ATP-dependent helicase SGS1 (SGS1) in Saccharomyces cerevisiae

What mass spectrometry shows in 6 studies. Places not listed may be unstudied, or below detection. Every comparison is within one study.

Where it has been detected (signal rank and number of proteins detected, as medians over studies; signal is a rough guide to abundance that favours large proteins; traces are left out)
cultured cells — #2500 of 4300 (2 studies, 2300 to 2800)

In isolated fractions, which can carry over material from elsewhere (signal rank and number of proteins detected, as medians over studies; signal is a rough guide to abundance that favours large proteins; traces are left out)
cultured cells, chromatin — #1200 of 4600 (1 study)

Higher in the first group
whole cells of Saccharomyces cerevisiae strain BY4741; oleate vs glucose as carbon source: quantified only in oleate (n=4)

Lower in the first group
chromatin fraction of alpha-factor G1-arrested Saccharomyces cerevisiae cells; Zeocin vs untreated, in wild-type cells: 1.8× (n=3)

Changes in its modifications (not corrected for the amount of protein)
S348 phosphorylation (P35187): Saccharomyces cerevisiae wild-type cells grown in synthetic dextrose complete medium; nitrogen starvation vs exponential growth, wild type: 1.5× higher (n=6)
S482 phosphorylation (P35187): Saccharomyces cerevisiae wild-type cells grown in synthetic dextrose complete medium; nitrogen starvation vs exponential growth, wild type: 1.6× lower (n=6)